Protein changes in human OPM2 myeloma cells after 4 h of 100 nM carfilzomib

OPM2 human multiple myeloma cells were treated with 100 nM carfilzomib or with DMSO vehicle for 4 h. Carfilzomib binds the proteasome's chymotrypsin-like subunit irreversibly and blocks protein degradation. Myeloma cells secrete large amounts of immunoglobulin and are especially sensitive to this block.

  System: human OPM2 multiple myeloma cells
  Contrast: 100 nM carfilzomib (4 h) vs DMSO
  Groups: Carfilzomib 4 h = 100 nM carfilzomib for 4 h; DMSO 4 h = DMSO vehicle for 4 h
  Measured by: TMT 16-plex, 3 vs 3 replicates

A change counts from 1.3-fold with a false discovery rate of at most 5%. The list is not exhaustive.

Of 6900 proteins tested, 88 were higher and 6 lower in “Carfilzomib 4 h” than in “DMSO 4 h”.

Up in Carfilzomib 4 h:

| gene | description | fold change | q |
| --- | --- | --- | --- |
| EID1 | EP300-interacting inhibitor of differentiation 1 | 5.8× | 8e-05 |
| TMBIM6 | Bax inhibitor 1 | 5.1× | 0.0004 |
| DDIT4 | DNA damage-inducible transcript 4 protein | 4.6× | 0.0006 |
| PIK3CG | Phosphatidylinositol 4,5-bisphosphate 3-kinase catalytic subunit gamma isoform | 4.2× | 0.02 |
| IER2 | Immediate early response gene 2 protein | 4× | 0.009 |
| NFE2L1 | Endoplasmic reticulum membrane sensor NFE2L1 | 3× | 0.001 |
| ODC1 | Ornithine decarboxylase | 2.8× | 0.0004 |
| XBP1 | X-box-binding protein 1 | 2.7× | 0.001 |
| FEM1A | Protein fem-1 homolog A | 2.6× | 0.002 |
| AKIRIN1 | Akirin-1 | 2.5× | 0.001 |
| PNRC2 | Proline-rich nuclear receptor coactivator 2 | 2.5× | 0.0007 |
| NPRL3 | GATOR1 complex protein NPRL3 | 2.4× | 0.02 |
| ATOSA | Atos homolog protein A | 2.3× | 0.002 |
| RNF187 | E3 ubiquitin-protein ligase RNF187 | 2.1× | 0.0007 |
| MOAP1 | Modulator of apoptosis 1 | 2.1× | 0.002 |
| SREBF1 | Sterol regulatory element-binding protein 1 | 2× | 0.001 |
| CDKN2A | Tumor suppressor ARF | 1.9× | 0.001 |
| PIM2 | Serine/threonine-protein kinase pim-2 | 1.9× | 0.001 |
| JCHAIN | Immunoglobulin J chain | 1.8× | 0.0007 |
| CAMKK2 | Calcium/calmodulin-dependent protein kinase kinase 2 | 1.8× | 0.004 |
| DUSP5 | Dual specificity protein phosphatase 5 | 1.8× | 0.01 |
| BRPF3 | Bromodomain and PHD finger-containing protein 3 | 1.8× | 0.005 |
| STMN3 | Stathmin-3 | 1.8× | 0.03 |
| MRFAP1 | MORF4 family-associated protein 1 | 1.8× | 0.009 |
| MYC | Myc proto-oncogene protein | 1.7× | 0.01 |
| ATF6 | Cyclic AMP-dependent transcription factor ATF-6 alpha | 1.7× | 0.008 |
| CTNNB1 | Catenin beta-1 | 1.7× | 0.006 |
| TTC14 | Tetratricopeptide repeat protein 14 | 1.6× | 0.009 |
| KIAA0586 | Protein TALPID3 | 1.6× | 0.02 |
| MAGED1 | Melanoma-associated antigen D1 | 1.6× | 0.009 |
| SIVA1 | Apoptosis regulatory protein Siva | 1.6× | 0.02 |
| MAP3K5 | Mitogen-activated protein kinase kinase kinase 5 | 1.6× | 0.02 |
| SARAF | Store-operated calcium entry-associated regulatory factor | 1.6× | 0.03 |
| BMP6 | Bone morphogenetic protein 6 | 1.6× | 0.03 |
| UQCRH | Cytochrome b-c1 complex subunit 6, mitochondrial | 1.6× | 0.002 |
| TRPC4AP | Short transient receptor potential channel 4-associated protein | 1.6× | 0.01 |
| XYLT1 | Xylosyltransferase 1 | 1.6× | 0.009 |
| HSPA6 | Heat shock 70 kDa protein 6 | 1.6× | 0.0007 |
| ODF2 | Outer dense fiber protein 2 | 1.6× | 0.02 |
| PTTG1/PTTG2 | Securin | 1.6× | 0.002 |
| EID2 | EP300-interacting inhibitor of differentiation 2 | 1.6× | 0.01 |
| RELN | Reelin | 1.5× | 0.002 |
| MARCHF7 | E3 ubiquitin-protein ligase MARCHF7 | 1.5× | 0.04 |
| WSB1 | WD repeat and SOCS box-containing protein 1 | 1.5× | 0.02 |
| NAP1L2 | Nucleosome assembly protein 1-like 2 | 1.5× | 0.009 |
| TCF4 | Transcription factor 4 | 1.5× | 0.02 |
| AKIP1 | A-kinase-interacting protein 1 | 1.5× | 0.03 |
| SRXN1 | Sulfiredoxin-1 | 1.5× | 0.01 |
| HSF2 | Heat shock factor protein 2 | 1.5× | 0.006 |
| HMOX1 | Heme oxygenase 1 | 1.5× | 0.009 |
| TRIM35 | E3 ubiquitin-protein ligase TRIM35 | 1.5× | 0.04 |
| NDUFS5 | NADH dehydrogenase [ubiquinone] iron-sulfur protein 5 | 1.5× | 0.02 |
| ALKBH6 | Probable RNA/DNA demethylase ALKBH6 | 1.5× | 0.03 |
| TRIM44 | Tripartite motif-containing protein 44 | 1.5× | 0.02 |
| CDC25B | M-phase inducer phosphatase 2 | 1.5× | 0.006 |
| PTOV1 | Prostate tumor-overexpressed gene 1 protein | 1.4× | 0.03 |
| PJA2 | E3 ubiquitin-protein ligase Praja-2 | 1.4× | 0.01 |
| MAPK6 | Mitogen-activated protein kinase 6 | 1.4× | 0.02 |
| COA4 | Cytochrome c oxidase assembly factor 4 homolog, mitochondrial | 1.4× | 0.005 |
| TOB1 | Protein Tob1 | 1.4× | 0.04 |
| ATF6B | Cyclic AMP-dependent transcription factor ATF-6 beta | 1.4× | 0.04 |
| ZFP36L1 | mRNA decay activator protein ZFP36L1 | 1.4× | 0.05 |
| AP5Z1 | AP-5 complex subunit zeta-1 | 1.4× | 0.04 |
| MRFAP1L2 | MORF4 family associated protein 1 like 2 | 1.4× | 0.03 |
| CCDC14 | Coiled-coil domain-containing protein 14 | 1.4× | 0.03 |
| MAGEA12 | Melanoma-associated antigen 12 | 1.4× | 0.04 |
| CDT1 | DNA replication factor Cdt1 | 1.4× | 0.04 |
| ASB2 | Ankyrin repeat and SOCS box protein 2 | 1.4× | 0.03 |
| SDE2 | Splicing regulator SDE2 | 1.4× | 0.02 |
| CUEDC2 | CUE domain-containing protein 2 | 1.4× | 0.01 |
| ARRDC1 | Arrestin domain-containing protein 1 | 1.4× | 0.04 |
| BRF2 | Transcription factor IIIB 50 kDa subunit | 1.4× | 0.03 |
| DEF8 | Differentially expressed in FDCP 8 homolog | 1.4× | 0.04 |
| TAF7 | Transcription initiation factor TFIID subunit 7 | 1.4× | 0.01 |
| JUP | Junction plakoglobin | 1.4× | 0.009 |
| CFAP97 | Cilia- and flagella-associated protein 97 | 1.4× | 0.03 |
| TOB2 | Protein Tob2 | 1.4× | 0.04 |
| DUSP4 | Dual specificity protein phosphatase 4 | 1.3× | 0.03 |
| PPP3R1 | Calcineurin subunit B type 1 | 1.3× | 0.007 |
| PLEKHB2 | Pleckstrin homology domain-containing family B member 2 | 1.3× | 0.04 |
| ZMAT5 | Zinc finger matrin-type protein 5 | 1.3× | 0.02 |
| RLIM | E3 ubiquitin-protein ligase RLIM | 1.3× | 0.03 |
| FZR1 | Fizzy-related protein homolog | 1.3× | 0.03 |
| LCORL | Ligand-dependent nuclear receptor corepressor-like protein | 1.3× | 0.05 |
| ID1 | DNA-binding protein inhibitor ID-1 | 1.3× | 0.04 |
| ARID5A | AT-rich interactive domain-containing protein 5A | 1.3× | 0.03 |
| RFWD3 | E3 ubiquitin-protein ligase RFWD3 | 1.3× | 0.02 |
| SNAPC1 | snRNA-activating protein complex subunit 1 | 1.3× | 0.02 |

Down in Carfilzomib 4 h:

| gene | name | fold change | q |
| --- | --- | --- | --- |
| HYCC2 | Hyccin 2 | 2× | 0.004 |
| PSMB7 | Proteasome subunit beta type-7 | 1.6× | 0.04 |
| RAB15 | Ras-related protein Rab-15 | 1.5× | 0.03 |
| CDKN2B | Cyclin-dependent kinase 4 inhibitor B | 1.4× | 0.03 |
| SPPL2B | Signal peptide peptidase-like 2B | 1.4× | 0.04 |
| PSMB6 | Proteasome subunit beta type-6 | 1.3× | 0.01 |

The largest increases are in normally short-lived proteins such as EID1, DDIT4, IER2 and ODC1, which accumulate when the proteasome cannot clear them. NFE2L1 also rises; this ER-bound transcription factor is normally degraded at once and drives new proteasome synthesis when degradation fails. The small drop in PSMB6 and PSMB7 may reflect how the drug-modified proteasome is detected rather than a real loss of these subunits.